Title: Homo sapiens AK5 (Adenylate kinase isoenzyme 5)

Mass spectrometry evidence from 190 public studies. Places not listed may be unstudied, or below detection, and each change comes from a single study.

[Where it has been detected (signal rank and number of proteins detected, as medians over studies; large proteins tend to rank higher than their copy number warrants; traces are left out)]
* perirhinal cortex [rank 100 of 4900 (1 study)]
* CA1 region of hippocampus [rank 220 of 5300 (1 study)]
* entorhinal cortex [rank 220 of 4800 (1 study)]
* cultured adipocytes [rank 250 of 6000 (1 study)]
* dentate gyrus [rank 410 of 4900 (1 study)]
* temporal cortex [rank 480 of 4800 (2 studies, 380 to 580)]
* gingival fibroblasts (Homo sapiens with Human alphaherpesvirus 1) [rank 550 of 5200 (1 study)]
* premotor cortex [rank 480 of 3700 (1 study)]
* hippocampal graft (Homo sapiens with Mus musculus) [rank 740 of 7600 (1 study)]
* middle temporal gyrus [rank 520 of 3200 (1 study)]
* hippocampus [rank 590 of 4100 (4 studies, 200 to 890)]
* frontal cortex [rank 660 of 3500 (4 studies, 370 to 1200)]
* prefrontal cortex [rank 790 of 5000 (2 studies, 640 to 940)]
* sensorimotor cortex [rank 640 of 3200 (1 study)]
* cerebral cortex [rank 930 of 5500 (5 studies, 750 to 3400)]
* medulla oblongata [rank 690 of 2900 (1 study)]
* temporal lobe [rank 820 of 3800 (1 study)]
* MRC-5 cells (Homo sapiens with Simian adenovirus Y25 with Severe acute respiratory syndrome coronavirus 2) [rank 1100 of 5900 (1 study)]
* Hs 578T cells [rank 1100 of 5500 (1 study)]
* cholangiocytes [rank 1400 of 7500 (1 study)]
* renal proximal tubular epithelial cells [rank 1400 of 7500 (1 study)]
* renal proximal tubular epithelial cells (Homo sapiens with BK polyomavirus) [rank 1400 of 7500 (1 study)]
* olfactory neuroepithelial cells [rank 860 of 2900 (1 study)]
* ovary [rank 760 of 2300 (1 study)]
* foreskin fibroblasts [rank 1400 of 7200 (1 study)]
* amygdala [rank 680 of 1700 (1 study)]
* white matter [rank 880 of 2600 (5 studies, 600 to 1400)]
* KGN cells [rank 1100 of 4100 (1 study)]
* substantia nigra [rank 1300 of 5000 (2 studies, 360 to 2200)]
* Merkel cell carcinoma xenograft tumor (Homo sapiens with Mus musculus) [rank 1900 of 11000 (1 study)]
* iPSC-derived midbrain dopaminergic neurons [rank 1600 of 6800 (2 studies, 830 to 2300)]
* parietal cortex [rank 1200 of 3700 (1 study)]
* skin fibroblasts [rank 1300 of 4500 (6 studies, 1200 to 2900)]
* MRC-5 cells [rank 1400 of 4700 (2 studies, 1200 to 1500)]
* breast [rank 1700 of 7300 (1 study)]
* motor cortex [rank 1100 of 3000 (1 study)]
* dermal fibroblasts [rank 1600 of 5800 (7 studies, 470 to 3600)]
* brain [rank 1400 of 4500 (4 studies, 880 to 2600)]
* osteoblasts [rank 1900 of 7100 (1 study)]
* myotubes [rank 1500 of 4800 (1 study)]
* iPSC-derived dopaminergic neurons [rank 2100 of 8800 (1 study)]
* internal thoracic artery endothelial cells [rank 1300 of 3000 (1 study)]
* cancer-associated fibroblasts [rank 1900 of 6700 (2 studies, 840 to 3000)]
* dermal lymphatic endothelial cells [rank 1600 of 4600 (1 study)]
* bone marrow stromal stem cells [rank 1400 of 3700 (1 study)]
* seminal vesicle [rank 1100 of 1800 (1 study)]
* decidua [rank 1100 of 1900 (1 study)]
* occipital cortex [rank 1500 of 3800 (1 study)]
* proximal tubular epithelial cells [rank 2000 of 6400 (1 study)]
* 786-O cells [rank 1000 of 1600 (1 study)]
* PSN1 cells [rank 2400 of 8900 (1 study)]
* NB1 cells [rank 2400 of 8300 (2 studies, 2000 to 2800)]
* cortical organoids [rank 2100 of 6100 (1 study)]
* hTERT RPE-1 cells [rank 2300 of 7800 (2 studies, 2000 to 2700)]
* ES-2 cells [rank 1900 of 4800 (1 study)]
* dorsolateral prefrontal cortex [rank 1400 of 2800 (1 study)]
* mesenchymal stem cells [rank 2200 of 6900 (2 studies, 2100 to 2300)]
* dental pulp stem cells [rank 1800 of 4400 (1 study)]
* iPSC-derived neurons [rank 2500 of 7600 (2 studies, 310 to 4700)]
* testis [rank 1300 of 2000 (1 study)]
* iPSC-derived cortical neurons [rank 2000 of 4600 (1 study)]
* dermal microvascular endothelial cells [rank 2400 of 6500 (1 study)]
* meibomian gland carcinoma cells [rank 1800 of 3800 (1 study)]
* BJ-5ta cells [rank 2400 of 6400 (1 study)]
* IMR-90 cells [rank 2600 of 7500 (1 study)]
* RD cells [rank 2600 of 7700 (2 studies, 2200 to 3100)]
* kidney tubular epithelial cells [rank 3000 of 9200 (1 study)]
* olfactory bulb [rank 1700 of 2700 (1 study)]
* SK-MEL-28 cells [rank 3300 of 11000 (1 study)]
* HFF-1 cells [rank 2400 of 5400 (3 studies, 2100 to 3000)]
* glioblastoma tumor [rank 1900 of 3100 (1 study)]
* MO3.13 cells [rank 1900 of 3200 (1 study)]
* ARPE-19 cells [rank 3200 of 8300 (1 study)]
* HSMM-C3 cells [rank 2300 of 4100 (1 study)]
* bone marrow mesenchymal stem cells [rank 2600 of 5500 (2 studies, 2000 to 3300)]
* 1BR3-hTERT cells [rank 3000 of 7400 (1 study)]
* Tig120 fibroblasts [rank 2100 of 3500 (1 study)]
* SaOS-2 cells [rank 2600 of 5400 (2 studies, 1300 to 4000)]
* adrenal gland [rank 2200 of 3600 (1 study)]
* liver endothelial cells [rank 3400 of 8400 (1 study)]
* HFFF-TERT fibroblasts (Homo sapiens with human cytomegalovirus) [rank 2800 of 5800 (1 study)]
* myoblasts (Homo sapiens with Zika virus) [rank 2100 of 3300 (1 study)]
* myoblasts [rank 2200 of 3400 (1 study)]
* SW1463 cells [rank 3600 of 8600 (1 study)]
* cerebellum [rank 2400 of 3900 (1 study)]
* HFFF-TERT fibroblasts (Homo sapiens with Vaccinia virus) [rank 3400 of 6900 (2 studies, 2300 to 4400)]
* HFFF-TERT fibroblasts [rank 3400 of 6900 (2 studies, 2200 to 4500)]
* LX-2 cells [rank 3500 of 7300 (2 studies, 3300 to 3700)]
* iPSC-derived astrocytes [rank 3400 of 6900 (3 studies, 2900 to 4700)]
* mesangial cells [rank 3400 of 6800 (1 study)]
* iPSC-derived endothelial cells [rank 3500 of 6700 (1 study)]
* fibroblasts [rank 3200 of 5700 (4 studies, 1900 to 4000)]
* fibroblasts (Homo sapiens with Murine respirovirus) [rank 3700 of 7300 (1 study)]
* Huh7 cells [rank 3900 of 8200 (3 studies, 3100 to 7400)]
* naive T cells [rank 3300 of 5400 (1 study)]
* 293T cells [rank 3900 of 7600 (1 study)]
* Huh7 cells (Homo sapiens with Severe acute respiratory syndrome coronavirus 2) [rank 3900 of 7600 (1 study)]
* induced pluripotent stem cells [rank 3900 of 7200 (3 studies, 2500 to 4800)]
* high-grade glioma [rank 3100 of 4600 (1 study)]
* MD55A3 cells [rank 4000 of 7700 (1 study)]
* TIG-3 cells [rank 3800 of 6700 (1 study)]
* 293T cells (Homo sapiens with Severe acute respiratory syndrome coronavirus 2) [rank 4100 of 7600 (1 study)]
* JHOC-5 cells [rank 3400 of 5100 (1 study)]
* SH-SY5Y cells [rank 4600 of 8900 (6 studies, 2800 to 6400)]
* BT-549 cells [rank 4200 of 7500 (1 study)]
* medulloblastoma [rank 4100 of 7200 (1 study)]
* HFFF-TERT fibroblasts (Homo sapiens with Human betaherpesvirus 5) [rank 3900 of 6200 (1 study)]
* osteosarcoma cells [rank 4200 of 7100 (1 study)]
* HFFF2 cells [rank 4200 of 6700 (1 study)]
* KCNR cells [rank 5000 of 8700 (1 study)]
* iPSC-derived cardiomyocytes [rank 5600 of 11000 (1 study)]
* placenta barrier model [rank 4500 of 7000 (1 study)]
* iPSC-derived neural cells [rank 4900 of 8300 (1 study)]
* MDA-MB-468 cells [rank 5200 of 8800 (2 studies, 4600 to 5800)]
* VCaP cells [rank 4700 of 7100 (1 study)]
* PC-3 cells [rank 4900 of 7700 (2 studies, 4000 to 5800)]
* HT-1080 cells [rank 5200 of 8900 (1 study)]
* kidney endothelial cells [rank 5100 of 8500 (1 study)]
* retinal pigment epithelium [rank 4700 of 7100 (1 study)]
* SEM cells [rank 5100 of 8100 (1 study)]
* BLM cells [rank 5000 of 7700 (1 study)]
* induced neurons [rank 5400 of 8700 (2 studies, 5300 to 5500)]
* 1321N1 cells [rank 6100 of 11000 (1 study)]
* A549 cells [rank 5500 of 8600 (2 studies, 5000 to 6000)]
* embryoid bodies [rank 5700 of 8900 (1 study)]
* embryonic stem cells [rank 6000 of 8900 (1 study)]
* LS180 cells [rank 7400 of 11000 (1 study)]

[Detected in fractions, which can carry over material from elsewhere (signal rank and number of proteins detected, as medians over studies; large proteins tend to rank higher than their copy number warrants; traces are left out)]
* angular gyrus, sarkosyl-insoluble fraction [rank 340 of 7500 (1 study)]
* cerebral cortex, insoluble fraction [rank 140 of 1200 (1 study)]
* frontal cortex, sarkosyl-insoluble fraction [rank 270 of 2100 (1 study)]
* brain, sarkosyl-insoluble fraction [rank 410 of 2500 (1 study)]
* cerebral cortex, synaptoneurosomes [rank 640 of 5400 (1 study)]
* angular gyrus, Sarkosyl-soluble fraction [rank 620 of 4000 (1 study)]
* brain, extracellular matrix [rank 340 of 1200 (1 study)]
* brain microvessels, microvessels [rank 420 of 1600 (1 study)]
* brain white matter, myelin [rank 790 of 4600 (1 study)]
* fibroblasts, cytosol [rank 1200 of 6100 (1 study)]
* IMR-90 cells, insoluble fraction [rank 1500 of 7300 (1 study)]
* fibroblasts, cytosol (Homo sapiens with Murine respirovirus) [rank 1400 of 5900 (1 study)]
* foreskin fibroblasts, cytoplasm [rank 1400 of 5900 (1 study)]

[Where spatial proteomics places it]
* cytosol [NCI-H2009 cells, NCI-H727 cells]
* plasma membrane (UniProt gives cytoplasm) [iNeurons]

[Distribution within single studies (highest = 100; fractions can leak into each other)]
* thyroid cancer cells 100, pleura cancer cell lines 33, urinary tract cancer cells 25, central nervous system cancer cell lines 23, down to haematopoietic and lymphoid cancer cell lines 7
* BT-549 cells 100, HCC70 cells 72, HCC1937 cells 17, SK-BR-3 cells 14, down to MCF7 cells 11
* foreskin fibroblasts 100, induced pluripotent stem cells 14, embryoid bodies 12
* foreskin fibroblasts 100, embryonic stem cells 17, embryoid bodies 17
* foreskin fibroblasts 100, embryoid bodies 27, embryonic stem cells 22
* A375 cells 100, SH-4 cells 58, SK-MEL-3 cells 56, G-361 cells 44, down to RPMI-7951 cells 22
* NALM-16 cells 100, P30-OHKUBO cells 73, SEM cells 72, Kasumi-9 cells 53, down to COG-LL-394h cells 8
* RPE1 cells 100, U2OS cells 14, HEK293T cells 12, HCT116 cells 8
* SNU-387 cells 100, SNU-182 cells 85, HuH-1 cells 77, PH5CH hepatocytes 69, down to PLC/PRF/5 cells 21
* SNU-387 cells 100, PH5CH-LTm cells 88, SNU-182 cells 85, PH5CM-LTb1 cells 80, down to PLC/PRF/5 cells 21
* ES-2 cells 100, JHOC-5 cells 37

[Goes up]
* 10-week cortical organoids differentiated from human induced pluripotent stem cells vs human induced pluripotent stem cells (UCLiOO017-A-1 line); cortical organoids (IDMA medium) vs undifferentiated iPSCs: 2.1-fold (n=3)
* 10-week cortical organoids differentiated from human induced pluripotent stem cells vs human induced pluripotent stem cells (UCLiOO017-A-1 line); cortical organoids (BrainPhys medium) vs undifferentiated iPSCs: 2.8-fold (n=3)
* normal human dermal fibroblasts cultured in vitro; conversion into adipocyte-like cells vs non-converted fibroblasts: 2.8-fold (n=6)
* NP-40-insoluble fraction of human IMR90 lung fibroblasts; replicative senescent vs proliferative: 1.5-fold (n=4)
* NP-40-soluble fraction of human IMR90 lung fibroblasts; replicative senescent vs proliferative: 1.6-fold (n=4)
* NP-40-soluble fraction of human IMR90 lung fibroblasts; replicative senescent vs proliferative, both ATP-supplemented: 1.5-fold (n=4)
* human hiPSC-derived Ngn2-induced neurons vs human hiPSCs; Ngn2-induced neurons (18 days) vs hiPSCs: 5.7-fold (n=2)
* human iPSC-derived endothelial cells vs human induced pluripotent stem cells; iPSC-derived endothelial cells (day 21) vs undifferentiated iPSCs: 3.1-fold (n=3)
* human KOLF2.1J iPSCs differentiated into neurons in culture; day 21 of neuronal differentiation vs undifferentiated iPSCs: 1.8-fold (n=5)
* human KOLF2.1J iPSCs differentiated into neurons in culture; day 28 of neuronal differentiation vs undifferentiated iPSCs: 3.8-fold (n=5)
* human JMSU1 bladder cancer cells; erdafitinib-resistant vs parental: 2.4-fold (n=3)
* human KASUMI-2 acute lymphoblastic leukemia cells; triciribine (24 h) vs DMSO (24 h): 1.6-fold (n=4)
* human LX2 hepatic stellate cells; A-83-01 vs no inhibitor, both with TGFb: 1.6-fold (n=3)
* human MO3.13 oligodendroglial cell line; PMA (96 h) vs untreated: 1.6-fold (n=3)
* human NB1 neuroblastoma cells; ALKAL2 with lorlatinib vs ALKAL2 alone, 24 h: 1.5-fold (n=2)
* human pancreatic ductal adenocarcinoma cells; sotorasib (5 days) vs DMSO: 2.7-fold (n=3)
* human PC3 prostate cancer cells vs human RWPE-1 benign prostate epithelial cells; PC3 prostate cancer cells vs benign RWPE-1 cells, both in MEM: quantified only in PC3 (n=3)
* human induced pluripotent stem cell-derived retinal pigment epithelium monolayers; 48 h after enzymatic dissociation vs undissociated monolayer: 1.6-fold (n=3)
* human RPTEC/TERT1 renal proximal tubular epithelial cells; FLCN knockout vs FLCN wild-type: 12-fold (n=3)
* in vitro differentiated human SGBS adipocytes; 10 µM TBBPA vs DMSO (8 days): 2.3-fold (n=4)
* in vitro differentiated human SGBS adipocytes; 10 µM TCBPA vs DMSO (8 days): 2.8-fold (n=4)
* human SH-SY5Y neuroblastoma cells; differentiation for 10 days vs undifferentiated, wild type: 3-fold (n=3)
* intact dorsal forebrain-enriched telencephalic organoids grown from human H9 embryonic stem cells; day 60 vs day 40: 1.8-fold (n=3)
* human UM-Chor1 chordoma cells expressing Cas9; TBXT-inhibiting DARPin D4 vs control DARPin E3_5, both with non-targeting sgRNA: quantified only in TBXT inhibition (n=3)

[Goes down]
* human ASC/TERT1 adipose-derived mesenchymal stem cells carrying an empty vector; osteogenic induction for 14 days vs growth medium (day 0), mock control cells: 2-fold (n=3)
* human ASC/TERT1 adipose-derived mesenchymal stem cells carrying a control shRNA vector; osteogenic induction for 14 days vs growth medium (day 0), control shRNA cells: 2.2-fold (n=3)
* human neural stem cells differentiated in culture for 14 days vs human neural stem cells in culture; 14 days of differentiation (PBS) vs undifferentiated: 1.8-fold (n=3)
* human HFF-1 foreskin fibroblasts; HCMV infection (72 h) vs mock, in wild-type cells: 1.7-fold (n=4)
* human HFF-1 foreskin fibroblasts; HCMV infection (72 h) vs mock, in ZAP knockout cells: 3-fold (n=4)
* human HFFF-TERT telomerase-immortalised foreskin fibroblasts; MVA infection with cytosine arabinoside (18 h) vs mock-infected: 1.4-fold (n=2)
* human HMC3 microglial cells; narciclasine (24 h) vs DMSO: 3.5-fold (n=3)
* proliferative early-passage human IMR90 lung fibroblasts; Inflachromene (5 days) vs untreated: 2.2-fold (n=3)
* human induced pluripotent stem cells 201B7 vs human dermal fibroblasts HDF1388 in culture; iPSC 201B7 vs parental dermal fibroblasts: 11-fold (n=3)
* decellularized extracellular matrix deposited by iPSC-derived cardiac fibroblasts; pro-fibrotic conditions (no bFGF, higher seeding density) vs control (bFGF): 2.7-fold (n=3)
* human iPSC-derived (KOLF2.1J) neurons differentiated for 21 days; H1N1 (MOI 5, 5 days) vs mock infection: 2-fold (n=3)
* human iPSC-derived (KOLF2.1J) neurons differentiated for 21 days; HSV-1 (MOI 0.1, 5 days) vs mock infection: 1.8-fold (n=3)
* human iPSC-derived (KOLF2.1J) neurons differentiated for 21 days; HSV-1 (MOI 1, 5 days) vs mock infection: 2.1-fold (n=3)
* human iPSC-derived (KOLF2.1J) neurons differentiated for 21 days; HSV-1 (MOI 5, 5 days) vs mock infection: 2.5-fold (n=3)
* immortalized human KM155C25 skeletal muscle satellite cells; differentiation day 1 (24 h) vs proliferating myoblasts (day -1): 1.4-fold (n=3)
* immortalized human KM155C25 skeletal muscle satellite cells; differentiation day 2 (48 h) vs proliferating myoblasts (day -1): 1.5-fold (n=3)
* immortalized human KM155C25 skeletal muscle satellite cells; differentiation day 3 (72 h) vs proliferating myoblasts (day -1): 1.7-fold (n=3)
* immortalized human KM155C25 skeletal muscle satellite cells; differentiation day 4 (96 h) vs proliferating myoblasts (day -1): 1.8-fold (n=3)
* human LX2 hepatic stellate cells; TGFb vs serum-free medium alone: 1.5-fold (n=3)
* human LX-2 hepatic stellate cell line lysates; TGF-β1 vs untreated: 2.5-fold (n=6)
* primary human myotubes differentiated in culture from skeletal muscle myoblasts in serum-free medium; IGF1 supplementation vs none, day 3 of differentiation: 1.6-fold (n=4)
* primary human myotubes differentiated in culture from skeletal muscle myoblasts in serum-free medium; IGF1 supplementation vs none, day 5 of differentiation: 1.8-fold (n=4)
* primary human myotubes differentiated in culture from skeletal muscle myoblasts in serum-free medium; IGF1 supplementation vs none, day 7 of differentiation: 1.7-fold (n=4)
* primary human myotubes differentiated in culture from skeletal muscle myoblasts in serum-free medium; IGF1 supplementation vs none, day 8 of differentiation: 2.2-fold (n=4); this study has 4 more such comparisons
* human NB1 neuroblastoma cells; ALKAL2 (24 h) vs untreated: 1.5-fold (n=2)
* human PANC-1 pancreatic cancer cells; RMC-7977 (168 h) vs DMSO: 1.6-fold (n=3)
* human PC3 cells; compound T (48 h) vs DMSO: 2.7-fold (n=3)
* human RPE1 cells arrested in G1 with palbociclib; palbociclib 6 days vs 2 days: 1.6-fold (n=3)
* human RPE1 cells arrested in G1 with palbociclib; palbociclib alone (enlarged) vs palbociclib plus Torin1 for 6 days: 1.4-fold (n=3)
* human TIG-3 diploid fibroblasts and derived cell lines; hTERT and SV40 T antigen immortalization vs parental cells: 3.4-fold (n=4)
* human VCaP prostate cancer cells after 2 days in hormone-deprived medium; 1 nM R1881 for 28 h vs DMSO: 1.9-fold (n=3)

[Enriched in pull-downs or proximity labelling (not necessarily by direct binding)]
* streptavidin bead pull-downs from lysates of differentiated human KM571 muscle cells; tcDNA phosphorothioate SSO pull-down vs beads alone: quantified only in tcDNA SSO (n=3)
* streptavidin bead pull-downs from lysates of differentiated human KM571 muscle cells; tcDNA TSB-C1 pull-down vs beads alone: quantified only in tcDNA TSB-C1 (n=3)
* streptavidin bead pull-downs from lysates of differentiated human KM571 muscle cells; tcDNA TSB-T3 pull-down vs beads alone: quantified only in tcDNA TSB-T3 (n=3)
* anti-AAK1 immunoprecipitates from human hTERT RPE1 cells; anti-AAK1 IP from wild-type vs AAK1 knockout cells: 12-fold (n=4)
* streptavidin pull-downs of biotinylated proteins from human MRC-5/hTERT lung fibroblasts expressing TurboID fusions; IFNAR2-TurboID vs Lyn11-GFP-TurboID, no IFN-α2: 5.2-fold (n=3)
* streptavidin pull-downs of biotinylated proteins from human MRC-5/hTERT lung fibroblasts expressing TurboID fusions; IFNAR2-TurboID vs Lyn11-GFP-TurboID, both with IFN-α2 for 20 min: 5.4-fold (n=3)
* streptavidin pull-downs of biotinylated proteins from human MRC-5/hTERT lung fibroblasts expressing TurboID fusions; IFNAR2-TurboID vs Lyn11-GFP-TurboID, both with IFN-α2 for 60 min: 3.1-fold (n=3)

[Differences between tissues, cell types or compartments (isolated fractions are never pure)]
* Homo sapiens; primary adipocytes vs stromal vascular fraction: 1.7-fold higher (n=7)
* extracellular vesicles isolated by density gradient from postmortem brain tissue of individuals with Alzheimer's disease; density fraction 4 (endo-lysosomal-enriched EVs) vs fraction 1 (plasma membrane-enriched EVs): 4.4-fold higher (n=8)
* extracellular vesicles isolated by density gradient from postmortem brain tissue of individuals with Alzheimer's disease; density fraction 8 vs fraction 1: 18-fold higher (n=5)
* Homo sapiens; cancer-associated fibroblasts vs cancer cell lines: 16-fold higher (n=3)
* Homo sapiens CD4+ T cells; nucleus vs cytosol, resting cells: 3.8-fold lower (n=3)
* Homo sapiens CD4+ T cells; membrane/organelle fraction vs cytosol, resting cells: 3.5-fold lower (n=3)
* Homo sapiens; cultured fibroblasts vs cultured keratinocytes: quantified only in fibroblasts (n=5)
* Homo sapiens; fibroblasts vs iPSCs: 6.6-fold higher (n=3)
* Homo sapiens; foreskin fibroblasts vs H9 embryonic stem cells: 5.8-fold higher (n=3)
* Homo sapiens; foreskin fibroblasts vs HS980 embryonic stem cells: 4.4-fold higher (n=3)
* Homo sapiens foreskin fibroblasts; nuclear vs cytoplasmic fraction, mock-infected: 2.9-fold lower (n=3)
* Homo sapiens; HepG2 cells vs PH5CH hepatocytes: 1.8-fold lower (n=3)
* laser-microdissected formalin-fixed post-mortem human brain tissue; white matter vs cortex in control brain: 1.8-fold lower (n=3)

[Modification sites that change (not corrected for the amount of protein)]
* S181 phosphorylation (Q9Y6K8): human retinal pigment epithelial cells; USP7 inhibitor (2 h) vs untreated: 2.3-fold higher (n=3)
* S181 phosphorylation (Q9Y6K8): human retinal pigment epithelial cells; USP7 inhibitor (4 h) vs untreated: 2.3-fold higher (n=2)
* S181 phosphorylation (Q9Y6K8): human retinal pigment epithelial cells; okadaic acid vs untreated: 5.2-fold higher (n=3)
* S503 phosphorylation (Q9Y6K8): human retinal pigment epithelial cells; USP7 inhibitor (2 h) vs untreated: 2.5-fold higher (n=3)
* S503 phosphorylation (Q9Y6K8): human retinal pigment epithelial cells; USP7 inhibitor (4 h) vs untreated: 4.8-fold higher (n=2)
* S503 phosphorylation (Q9Y6K8): human retinal pigment epithelial cells; okadaic acid vs untreated: 1.7-fold higher (n=3)